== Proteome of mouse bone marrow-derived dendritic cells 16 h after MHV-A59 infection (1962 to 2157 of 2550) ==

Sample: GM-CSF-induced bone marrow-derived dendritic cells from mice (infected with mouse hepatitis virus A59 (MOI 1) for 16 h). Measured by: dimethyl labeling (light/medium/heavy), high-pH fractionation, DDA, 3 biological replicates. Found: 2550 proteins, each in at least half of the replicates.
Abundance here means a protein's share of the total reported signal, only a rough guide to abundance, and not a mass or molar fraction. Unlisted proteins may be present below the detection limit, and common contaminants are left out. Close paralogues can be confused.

Rdh13 (Retinol dehydrogenase 13): 11 ppm; Dck (Deoxycytidine kinase): 11 ppm; Nudt21 (Cleavage and polyadenylation specificity factor subunit 5): 11 ppm, found in 2 of 3; Dhcr24 (Delta(24)-sterol reductase): 11 ppm; Yme1l1 (ATP-dependent zinc metalloprotease YME1L1): 11 ppm; Mtor (Serine/threonine-protein kinase mTOR): 11 ppm, found in 2 of 3; Erlec1 (Endoplasmic reticulum lectin 1): 11 ppm; Usp7 (Ubiquitin carboxyl-terminal hydrolase 7): 11 ppm; Tapbpl (Tapasin-related protein): 11 ppm; Prxl2a (Peroxiredoxin-like 2A): 11 ppm; Srsf9 (Serine/arginine-rich splicing factor 9): 11 ppm; Slc16a3 (Monocarboxylate transporter 4): 11 ppm; Rnaset2b/Rnaset2a (Ribonuclease T2-B): 11 ppm; Map2k3 (Dual specificity mitogen-activated protein kinase kinase 3): 11 ppm; Ssrp1 (FACT complex subunit SSRP1): 11 ppm; Mcm2 (DNA replication licensing factor MCM2): 11 ppm; Larp1 (La-related protein 1): 11 ppm; Rela (Transcription factor p65): 11 ppm, found in 2 of 3; Commd2 (COMM domain-containing protein 2): 11 ppm; Daxx (Death domain-associated protein 6): 11 ppm, found in 2 of 3; Xdh (Xanthine dehydrogenase/oxidase): 11 ppm; Snx27 (Sorting nexin-27): 11 ppm; Ccz1 (Vacuolar fusion protein CCZ1 homolog): 11 ppm; Usp39 (Ubiquitin carboxyl-terminal hydrolase 39): 11 ppm; Pdcd5 (Programmed cell death protein 5): 11 ppm; Lsm8 (U6 snRNA-associated Sm-like protein LSm8): 11 ppm; Ctnna1 (Catenin alpha-1): 11 ppm.
Arf6 (ADP-ribosylation factor 6): 11 ppm; Ccar2 (Cell cycle and apoptosis regulator protein 2): 11 ppm, found in 2 of 3; Mrps27 (Small ribosomal subunit protein mS27): 11 ppm; Sbf1 (Myotubularin-related protein 5): 11 ppm, found in 2 of 3; Rheb (GTP-binding protein Rheb): 11 ppm; Cops7a (COP9 signalosome complex subunit 7a): 11 ppm; Ddx42 (ATP-dependent RNA helicase DDX42): 11 ppm; Mrps15 (Small ribosomal subunit protein uS15m): 11 ppm, found in 2 of 3; Hsd17b8 ((3R)-3-hydroxyacyl-CoA dehydrogenase): 10 ppm, found in 2 of 3; Ipo7 (Importin-7): 10 ppm; Twf1 (Twinfilin-1): 10 ppm; Pin4 (Peptidyl-prolyl cis-trans isomerase NIMA-interacting 4): 10 ppm; Ptges2 (Prostaglandin E synthase 2): 10 ppm; Hpse (Heparanase): 10 ppm; Smpd2 (Sphingomyelin phosphodiesterase 2): 10 ppm; Iscu (Iron-sulfur cluster assembly enzyme ISCU): 10 ppm; Arhgef2 (Rho guanine nucleotide exchange factor 2): 10 ppm, found in 2 of 3; Ctcf (Transcriptional repressor CTCF): 10 ppm; Pip4k2b (Phosphatidylinositol 5-phosphate 4-kinase type-2 beta): 10 ppm; Pik3r1 (Phosphatidylinositol 3-kinase regulatory subunit alpha): 10 ppm; Plcb2 (1-phosphatidylinositol 4,5-bisphosphate phosphodiesterase beta-2): 10 ppm; Pfdn6 (Prefoldin subunit 6): 10 ppm, found in 2 of 3; Acy1 (Aminoacylase-1): 10 ppm; Ero1b (ERO1-like protein beta): 10 ppm; Txnrd2 (Thioredoxin reductase 2, mitochondrial): 10 ppm; Map7d1 (MAP7 domain-containing protein 1): 10 ppm; Ppie (Peptidyl-prolyl cis-trans isomerase E): 10 ppm.
Ndufb3 (NADH dehydrogenase [ubiquinone] 1 beta subcomplex subunit 3): 10 ppm; Tmlhe (Trimethyllysine dioxygenase, mitochondrial): 10 ppm, found in 2 of 3; Casp7 (Caspase-7): 10 ppm; Yy1/Yy2 (Transcriptional repressor protein YY1): 10 ppm, found in 2 of 3; Ewsr1 (RNA-binding protein EWS): 10 ppm; Axl (Tyrosine-protein kinase receptor UFO): 10 ppm; Rars2 (Probable arginine--tRNA ligase, mitochondrial): 10 ppm; Sh3gl1 (Endophilin-A2): 10 ppm; Prps2 (Ribose-phosphate pyrophosphokinase 2): 10 ppm; Tmem135 (Transmembrane protein 135): 10 ppm; Adprs (ADP-ribosylhydrolase ARH3): 9.9 ppm; Acox1 (Peroxisomal acyl-coenzyme A oxidase 1): 9.9 ppm; Myo9b (Unconventional myosin-IXb): 9.9 ppm; Gid8 (Glucose-induced degradation protein 8 homolog): 9.9 ppm; Pxn (Paxillin): 9.9 ppm; Puf60 (Poly(U)-binding-splicing factor PUF60): 9.8 ppm; Nit1 (Deaminated glutathione amidase): 9.8 ppm; Snx7 (Sorting nexin-7): 9.7 ppm; Rock2 (Rho-associated protein kinase 2): 9.7 ppm; Akap8 (A-kinase anchor protein 8): 9.7 ppm; Il1rn (Interleukin-1 receptor antagonist protein): 9.7 ppm; Actr1b (Beta-centractin): 9.7 ppm; Siae (Sialate O-acetylesterase): 9.6 ppm; Alcam (CD166 antigen): 9.6 ppm; Arpc5l (Actin-related protein 2/3 complex subunit 5-like protein): 9.6 ppm, found in 2 of 3; Acbd5 (Acyl-CoA-binding domain-containing protein 5): 9.6 ppm, found in 2 of 3; Faf2 (FAS-associated factor 2): 9.6 ppm.
Mycbp2 (E3 ubiquitin-protein ligase MYCBP2): 9.6 ppm; Plxdc2 (Plexin domain-containing protein 2): 9.5 ppm, found in 2 of 3; Kynu (Kynureninase): 9.5 ppm; Pstpip1 (Proline-serine-threonine phosphatase-interacting protein 1): 9.4 ppm; Mrpl27 (Large ribosomal subunit protein bL27m): 9.4 ppm; Ptpn11 (Tyrosine-protein phosphatase non-receptor type 11): 9.4 ppm; Nrp2 (Neuropilin-2): 9.4 ppm; Card9 (Caspase recruitment domain-containing protein 9): 9.4 ppm; Nup43 (Nucleoporin Nup43): 9.3 ppm; Pabpn1 (Polyadenylate-binding protein 2): 9.3 ppm, found in 2 of 3; Ncbp1 (Nuclear cap-binding protein subunit 1): 9.2 ppm; Tecpr1 (Tectonin beta-propeller repeat-containing protein 1): 9.2 ppm; Saa3 (Serum amyloid A-3 protein): 9.2 ppm; Nadk (NAD kinase): 9.2 ppm; Smarcd2 (SWI/SNF-related matrix-associated actin-dependent regulator of chromatin subfamily D member 2): 9.2 ppm; Dkc1 (H/ACA ribonucleoprotein complex subunit DKC1): 9.1 ppm; Actl6a (Actin-like protein 6A): 9.1 ppm; Smc2 (Structural maintenance of chromosomes protein 2): 9.1 ppm; Hsdl2 (Hydroxysteroid dehydrogenase-like protein 2): 9.1 ppm; Dhfr (Dihydrofolate reductase): 9.1 ppm; Irf5 (Interferon regulatory factor 5): 9 ppm; Sec13 (Protein SEC13 homolog): 9 ppm, found in 2 of 3; Specc1 (Cytospin-B): 9 ppm; Apip (Methylthioribulose-1-phosphate dehydratase): 8.9 ppm, found in 2 of 3; Dnajb1 (DnaJ homolog subfamily B member 1): 8.9 ppm; Clcn5 (H(+)/Cl(-) exchange transporter 5): 8.9 ppm; Stub1 (E3 ubiquitin-protein ligase CHIP): 8.8 ppm, found in 2 of 3.
Cbx1 (Chromobox protein homolog 1): 8.8 ppm, found in 2 of 3; Cyth4 (Cytohesin-4): 8.8 ppm; Padi4 (Protein-arginine deiminase type-4): 8.8 ppm; Sugt1 (Protein SGT1 homolog): 8.8 ppm; Thyn1 (Thymocyte nuclear protein 1): 8.7 ppm; Mrps28 (Small ribosomal subunit protein bS1m): 8.7 ppm; Nudt5 (ADP-sugar pyrophosphatase): 8.7 ppm; Naa25 (N-alpha-acetyltransferase 25, NatB auxiliary subunit): 8.7 ppm, found in 2 of 3; Ppp6r3 (Serine/threonine-protein phosphatase 6 regulatory subunit 3): 8.7 ppm; Ptp4a2/Ptp4a1 (Protein tyrosine phosphatase type IVA 2): 8.7 ppm; Ppp4r3a (Serine/threonine-protein phosphatase 4 regulatory subunit 3A): 8.6 ppm; Zbp1 (Z-DNA-binding protein 1): 8.6 ppm, found in 2 of 3; Mrps9 (Small ribosomal subunit protein uS9m): 8.6 ppm; Abcf1 (ATP-binding cassette sub-family F member 1): 8.6 ppm; Ppp6r1 (Serine/threonine-protein phosphatase 6 regulatory subunit 1): 8.5 ppm; Rasa4 (Ras GTPase-activating protein 4): 8.5 ppm; Mrpl22 (Large ribosomal subunit protein uL22m): 8.5 ppm; Endog (Endonuclease G, mitochondrial): 8.4 ppm; Chmp3 (Charged multivesicular body protein 3): 8.4 ppm, found in 2 of 3; Hagh (Hydroxyacylglutathione hydrolase, mitochondrial): 8.4 ppm; Scfd1 (Sec1 family domain-containing protein 1): 8.4 ppm; Gcdh (Glutaryl-CoA dehydrogenase, mitochondrial): 8.3 ppm; Dock11 (Dedicator of cytokinesis protein 11): 8.3 ppm; Drg1 (Developmentally-regulated GTP-binding protein 1): 8.3 ppm; Cuta (Protein CutA): 8.3 ppm; Vps11 (Vacuolar protein sorting-associated protein 11 homolog): 8.3 ppm, found in 2 of 3; Oxsr1 (Serine/threonine-protein kinase OSR1): 8.2 ppm.
Prpf4 (U4/U6 small nuclear ribonucleoprotein Prp4): 8.2 ppm; Tra2a (Transformer-2 protein homolog alpha): 8.2 ppm; Srd5a3 (Polyprenal reductase): 8.2 ppm; Oxsm (3-oxoacyl-[acyl-carrier-protein] synthase, mitochondrial): 8.2 ppm; Ikbkg (NF-kappa-B essential modulator): 8.2 ppm; Mtx2 (Metaxin-2): 8.2 ppm, found in 2 of 3; Dpp4 (Dipeptidyl peptidase 4): 8.1 ppm; Cbl (E3 ubiquitin-protein ligase CBL): 8.1 ppm; Gosr1 (Golgi SNAP receptor complex member 1): 8.1 ppm; Pkn1 (Serine/threonine-protein kinase N1): 8.1 ppm; Emc7 (Endoplasmic reticulum membrane protein complex subunit 7): 8.1 ppm; Diablo (Diablo IAP-binding mitochondrial protein): 8.1 ppm; Otulinl (Inactive ubiquitin thioesterase OTULINL): 8 ppm; Asap1 (Arf-GAP with SH3 domain, ANK repeat and PH domain-containing protein 1): 8 ppm, found in 2 of 3; Eif3g (Eukaryotic translation initiation factor 3 subunit G): 8 ppm; Ndufb7 (NADH dehydrogenase [ubiquinone] 1 beta subcomplex subunit 7): 8 ppm; Cert1 (Ceramide transfer protein): 8 ppm; Uba6 (Ubiquitin-like modifier-activating enzyme 6): 8 ppm; Ogt (UDP-N-acetylglucosamine--peptide N-acetylglucosaminyltransferase 110 kDa subunit): 7.9 ppm; Seh1l (Nucleoporin SEH1): 7.9 ppm; Tsg101 (Tumor susceptibility gene 101 protein): 7.9 ppm; Bola2 (BolA-like protein 2): 7.9 ppm, found in 2 of 3; Lamtor4 (Ragulator complex protein LAMTOR4): 7.9 ppm; Mrpl19 (Large ribosomal subunit protein bL19m): 7.9 ppm; Ado (2-aminoethanethiol dioxygenase): 7.8 ppm, found in 2 of 3; Ppig (Peptidyl-prolyl cis-trans isomerase G): 7.8 ppm, found in 2 of 3; Klhdc4 (Kelch domain-containing protein 4): 7.8 ppm.
Plin3 (Perilipin-3): 7.7 ppm; Mrps5 (Small ribosomal subunit protein uS5m): 7.7 ppm, found in 2 of 3; Pdxdc1 (Pyridoxal-dependent decarboxylase domain-containing protein 1): 7.7 ppm; Kif3b (Kinesin-like protein KIF3B): 7.7 ppm, found in 2 of 3; Ctbp2 (C-terminal-binding protein 2): 7.7 ppm; Hmgb3 (High mobility group protein B3): 7.6 ppm; Taco1 (Translational activator of cytochrome c oxidase 1): 7.6 ppm; Arglu1 (Arginine and glutamate-rich protein 1): 7.6 ppm; Upp1 (Uridine phosphorylase 1): 7.6 ppm; Rbpj (Recombining binding protein suppressor of hairless): 7.6 ppm; Mrpl13 (Large ribosomal subunit protein uL13m): 7.6 ppm; Rbbp5 (Retinoblastoma-binding protein 5): 7.5 ppm; Adgre5 (Adhesion G protein-coupled receptor E5): 7.5 ppm; Ctnnbl1 (Beta-catenin-like protein 1): 7.4 ppm; Mrps25 (Small ribosomal subunit protein mS25): 7.4 ppm; Coa6 (Cytochrome c oxidase assembly factor 6 homolog): 7.4 ppm, found in 2 of 3; Dctn4 (Dynactin subunit 4): 7.4 ppm; Memo1 (Protein MEMO1): 7.4 ppm, found in 2 of 3; Eps15 (Epidermal growth factor receptor substrate 15): 7.4 ppm; Pik3r4 (Phosphoinositide 3-kinase regulatory subunit 4): 7.4 ppm; Nfkb1 (Nuclear factor NF-kappa-B p105 subunit): 7.4 ppm, found in 2 of 3; Mtmr6 (Phosphatidylinositol-3,5-bisphosphate 3-phosphatase MTMR6): 7.4 ppm; Pirb (Paired immunoglobulin-like receptor B): 7.3 ppm, found in 2 of 3; Pttg1ip (Pituitary tumor-transforming gene 1 protein-interacting protein): 7.3 ppm; Ppm1a (Protein phosphatase 1A): 7.3 ppm; Golga5 (Golgin subfamily A member 5): 7.3 ppm; Prpf6 (Pre-mRNA-processing factor 6): 7.3 ppm.
Prpsap1 (Phosphoribosyl pyrophosphate synthase-associated protein 1): 7.3 ppm, found in 2 of 3; Rabep1 (Rab GTPase-binding effector protein 1): 7.2 ppm; Plekhf1 (Pleckstrin homology domain-containing family F member 1): 7.2 ppm, found in 2 of 3; Rab3gap1 (Rab3 GTPase-activating protein catalytic subunit): 7.2 ppm; Mccc1 (Methylcrotonoyl-CoA carboxylase subunit alpha, mitochondrial): 7.2 ppm; Tnfaip2 (Tumor necrosis factor alpha-induced protein 2): 7.2 ppm, found in 2 of 3; Sar1a (Small COPII coat GTPase SAR1A): 7.1 ppm.